Cricetulus griseus I79_022246 (Protein DJ-1) [G3IEU2]

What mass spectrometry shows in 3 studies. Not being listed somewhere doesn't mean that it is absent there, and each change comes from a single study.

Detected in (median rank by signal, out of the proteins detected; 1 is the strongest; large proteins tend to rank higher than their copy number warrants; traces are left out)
• CHO cells [#35 of 1100 (1 study)]
• V79 cells [#230 of 2200 (1 study)]

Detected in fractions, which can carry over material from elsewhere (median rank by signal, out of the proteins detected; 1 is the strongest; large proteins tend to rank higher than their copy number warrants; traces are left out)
• CHO cells, subcellular fractions pooled [#210 of 4600 (1 study)]